Probable Ni/Fe-hydrogenase 1 B-type cytochrome subunit (hyaC) in Escherichia coli

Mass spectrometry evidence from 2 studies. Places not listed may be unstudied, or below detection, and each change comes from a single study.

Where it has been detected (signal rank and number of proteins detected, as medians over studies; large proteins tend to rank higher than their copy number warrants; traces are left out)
cultured cells (Escherichia coli with Escherichia phage hildybeyeler)	rank 1600 of 2400 (1 study)

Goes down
tolC ybjP double deletion vs wild type, exponential phase [Escherichia coli BW25113 cells grown in Mueller Hinton broth, exponential phase]: 2.5-fold (n=3)
tolC ybjP double deletion vs wild type, stationary phase [Escherichia coli BW25113 cells grown in Mueller Hinton broth, stationary phase]: 2.5-fold (n=3)